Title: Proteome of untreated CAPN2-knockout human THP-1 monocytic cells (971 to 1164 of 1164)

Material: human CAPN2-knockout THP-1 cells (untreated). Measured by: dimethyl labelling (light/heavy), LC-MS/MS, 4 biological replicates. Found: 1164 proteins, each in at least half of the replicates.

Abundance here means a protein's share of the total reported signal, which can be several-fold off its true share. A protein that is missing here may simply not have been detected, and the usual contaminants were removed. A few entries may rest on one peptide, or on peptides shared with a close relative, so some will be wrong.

971. SH3GLB1/SH3GLB2 — 28 ppm
972. SUCLG1 — 28 ppm
973. ZNF326 — 28 ppm
974. OSBP — 28 ppm
975. SMC2 — 27 ppm
976. NPEPPS/NPEPPSL1 — 27 ppm
977. IARS2 — 27 ppm
978. RFC1 — 27 ppm
979. SIRPA — 27 ppm
980. STRAP — 27 ppm
981. DNPH1 — 27 ppm
982. SPTAN1 — 26 ppm
983. SF3A3 — 26 ppm
984. API5 — 26 ppm
985. EIF2B4 — 26 ppm
986. IKZF1 — 25 ppm
987. VCL — 25 ppm
988. ATP5PB — 25 ppm
989. EML2 — 25 ppm
990. NUSAP1 — 25 ppm
991. CEPT1 — 24 ppm
992. SUCLG2 — 24 ppm
993. ATP13A1 — 24 ppm
994. AIMP2 — 24 ppm
995. RAB2A/RAB2B — 24 ppm
996. AKR7A2/AKR7L — 23 ppm
997. SEH1L — 23 ppm
998. ERH — 23 ppm
999. NAPA/NAPB — 23 ppm
1000. OSTF1 — 23 ppm
1001. KPNA2 — 23 ppm
1002. ARL8B — 23 ppm
1003. FMNL1 — 23 ppm
1004. PGRMC1 — 22 ppm
1005. UBAP2 — 22 ppm
1006. SPAG9 — 22 ppm
1007. PDS5A — 22 ppm
1008. SNRPD2 — 22 ppm
1009. SEC61A1 — 22 ppm
1010. NCOA5 — 21 ppm
1011. AP2M1 — 21 ppm
1012. CSTB — 21 ppm
1013. EFHD2 — 21 ppm
1014. MOGS — 21 ppm
1015. TRIM33 — 21 ppm
1016. HUWE1 — 21 ppm
1017. TMX3 — 21 ppm
1018. BST1 — 21 ppm
1019. MSRA — 21 ppm
1020. CORO7 — 20 ppm
1021. DECR1 — 20 ppm
1022. ITGAM — 20 ppm
1023. UPF1 — 20 ppm
1024. NUP210 — 20 ppm
1025. MTA2 — 20 ppm
1026. YTHDC1 — 20 ppm
1027. COX5B — 20 ppm
1028. IPO7 — 20 ppm
1029. CS — 20 ppm
1030. PFKL — 19 ppm
1031. DNM2 — 19 ppm
1032. SLC25A24 — 19 ppm
1033. GLS — 19 ppm
1034. UFL1 — 19 ppm
1035. FEN1 — 19 ppm
1036. STXBP2 — 19 ppm
1037. SEC63 — 19 ppm
1038. NDUFS3 — 19 ppm
1039. TCERG1 — 19 ppm
1040. GRHPR — 19 ppm
1041. WDR26 — 19 ppm
1042. SATB2 — 19 ppm
1043. PBK — 19 ppm
1044. DTD1 — 19 ppm
1045. COPE — 19 ppm
1046. TOR1AIP2 — 18 ppm
1047. SDCBP — 18 ppm
1048. CRKL — 18 ppm
1049. MVP — 18 ppm
1050. CWC15 — 18 ppm
1051. PKN1 — 18 ppm
1052. AIP — 18 ppm
1053. DNAJC21 — 18 ppm
1054. SYK — 18 ppm
1055. RPL27 — 18 ppm
1056. PSMD7 — 18 ppm
1057. ATP6V1G1 — 18 ppm
1058. RAB27A — 17 ppm
1059. UGP2 — 17 ppm
1060. RP2 — 17 ppm
1061. RAD21 — 17 ppm
1062. STOML2 — 17 ppm
1063. PFKP — 17 ppm
1064. PHB1 — 16 ppm
1065. PSMD12 — 16 ppm
1066. DEF6 — 16 ppm
1067. PDHX — 16 ppm
1068. HMGN5 — 16 ppm
1069. HAGH — 16 ppm
1070. MTHFD1L — 16 ppm
1071. SEL1L — 16 ppm
1072. SETD3 — 15 ppm
1073. STT3B — 15 ppm
1074. FKBP5 — 15 ppm
1075. PLOD3 — 15 ppm
1076. SATB1 — 15 ppm
1077. YY1 — 15 ppm
1078. NUCB1 — 15 ppm
1079. ARSA — 15 ppm
1080. DNAJC9 — 14 ppm
1081. HNRNPUL1 — 14 ppm
1082. SEPTIN5 — 14 ppm
1083. PURB — 14 ppm
1084. TERF2IP — 14 ppm
1085. GNS — 13 ppm
1086. EIF4A2 — 13 ppm
1087. ATP6V1H — 13 ppm
1088. UBTF — 13 ppm
1089. SCAF4 — 13 ppm
1090. ILKAP — 13 ppm
1091. PYM1 — 13 ppm
1092. OTUB1 — 13 ppm
1093. DKC1 — 13 ppm
1094. PPP1R9B — 12 ppm
1095. DPP3 — 12 ppm
1096. ZNF207 — 12 ppm
1097. DDX24 — 11 ppm
1098. CPPED1 — 11 ppm
1099. IGBP1 — 11 ppm
1100. HNRNPH2 — 11 ppm
1101. SMC3 — 11 ppm
1102. KRI1 — 11 ppm
1103. PSMC4 — 11 ppm
1104. LIMA1 — 11 ppm
1105. BRI3BP — 10 ppm
1106. DOCK8 — 10 ppm
1107. PLCB3 — 10 ppm
1108. RBM3 — 10 ppm
1109. PGRMC2 — 10 ppm
1110. CLPTM1 — 10 ppm
1111. DNAJB6 — 9.7 ppm
1112. LETM1 — 9.7 ppm
1113. NDUFS4 — 9.6 ppm
1114. TSPYL5 — 9.5 ppm
1115. NUP50 — 9.2 ppm
1116. GIGYF2 — 9.2 ppm
1117. SLC7A5 — 8.9 ppm
1118. VAV3 — 8.9 ppm
1119. ZC3H15 — 8.9 ppm
1120. UBA6 — 8.8 ppm
1121. ILK — 8.7 ppm
1122. LRRC8C — 7.9 ppm
1123. MMP9 — 7.5 ppm
1124. SEC23A — 6.8 ppm
1125. PLCG2 — 6.7 ppm
1126. ASPH — 6.6 ppm
1127. MARCKSL1 — 6.6 ppm
1128. UBXN4 — 6.4 ppm
1129. YLPM1 — 6.3 ppm
1130. DLAT — 6.2 ppm
1131. LAGE3 — 6.2 ppm
1132. LTA4H — 6.1 ppm
1133. SCARB2 — 5.9 ppm
1134. CASP8 — 5.7 ppm
1135. CD109 — 5.7 ppm
1136. TXNDC12 — 5.6 ppm
1137. RPL37 — 5.6 ppm
1138. RAB8A/RAB1A/RAB13/… — 5.4 ppm
1139. PAPOLA — 5.3 ppm
1140. NUP214 — 5.2 ppm
1141. SPECC1 — 5 ppm
1142. SLTM — 4.8 ppm
1143. EIF2A — 4.3 ppm
1144. HBS1L — 4.2 ppm
1145. RCC2 — 4.1 ppm
1146. PHPT1 — 3.2 ppm
1147. ENG — 3.1 ppm
1148. NCBP2 — 2.9 ppm
1149. NXF1 — 2.9 ppm
1150. ARHGAP18 — 2.7 ppm
1151. THUMPD1 — 2.5 ppm
1152. RPL34 — 2.4 ppm
1153. MBP — 2.1 ppm
1154. MTSS1 — 2.1 ppm
1155. PQBP1 — 2.1 ppm
1156. GOLGA2 — 2.1 ppm
1157. SEC23IP — 2 ppm
1158. P4HA1 — 1.8 ppm
1159. PLIN2 — 1.5 ppm
1160. ACOT7 — 1.4 ppm
1161. ARHGAP30 — 1.2 ppm
1162. ATP5F1C — 1.1 ppm
1163. ECPAS — 0.89 ppm
1164. NOC2L — 0.39 ppm